## Gallus gallus ZNF609, C2H2-type domain-containing protein [A0A1D5PJ02]

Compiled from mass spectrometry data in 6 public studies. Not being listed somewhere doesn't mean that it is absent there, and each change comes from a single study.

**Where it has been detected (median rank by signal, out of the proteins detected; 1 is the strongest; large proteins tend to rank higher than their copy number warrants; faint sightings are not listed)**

  DT40 cells — rank 2100 of 6100 (1 study)
  bursa of Fabricius (Gallus gallus with Reticuloendotheliosis virus) — rank 2100 of 5600 (1 study)
  midbrain — rank 2400 of 5800 (1 study)
  brain — rank 4100 of 6300 (1 study)
  chondrogenic micromass culture — rank 4100 of 5900 (1 study)

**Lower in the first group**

  day 6 vs day 1 of chondrogenic culture — chondrogenic micromass cultures from chicken embryonic limb bud chondroprogenitor cells — quantified only in Day 1 (n=3)

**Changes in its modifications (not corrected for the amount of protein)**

  S1318 phosphorylation (A0A1D5PJ02): cold storage at 16 °C for 1 day vs fresh — chicken embryos (blastoderm) — 1.7x lower (n=3)
  S1318 phosphorylation (A0A1D5PJ02): diapause (cold storage at 16 °C for about a week) vs fresh — chicken embryos (blastoderm) — 2.6x lower (n=3)
  S1318 phosphorylation (A0A1D5PJ02): 4 h incubation at 37.8 °C vs diapause — chicken embryos (blastoderm) — 3.4x higher (n=3)
  S434 phosphorylation (A0A1D5PJ02): diapause (cold storage at 16 °C for about a week) vs fresh — chicken embryos (blastoderm) — 1.4x lower (n=3)
  S434 phosphorylation (A0A1D5PJ02): 4 h incubation at 37.8 °C vs diapause — chicken embryos (blastoderm) — 1.8x higher (n=3)
  S577 phosphorylation (A0A1D5PJ02): 4 h incubation at 37.8 °C vs diapause — chicken embryos (blastoderm) — 1.9x higher (n=3)
  S577+S579 phosphorylation (A0A1D5PJ02): cold storage at 16 °C for 1 day vs fresh — chicken embryos (blastoderm) — 1.7x lower (n=3)
  S577+S579 phosphorylation (A0A1D5PJ02): diapause (cold storage at 16 °C for about a week) vs fresh — chicken embryos (blastoderm) — 2.2x lower (n=3)
  S577+S579 phosphorylation (A0A1D5PJ02): 4 h incubation at 37.8 °C vs diapause — chicken embryos (blastoderm) — 2.5x higher (n=3)
  S805 phosphorylation (A0A1D5PJ02): cold storage at 16 °C for 1 day vs fresh — chicken embryos (blastoderm) — 1.3x lower (n=3)
  S805 phosphorylation (A0A1D5PJ02): 4 h incubation at 37.8 °C vs diapause — chicken embryos (blastoderm) — 1.4x lower (n=3)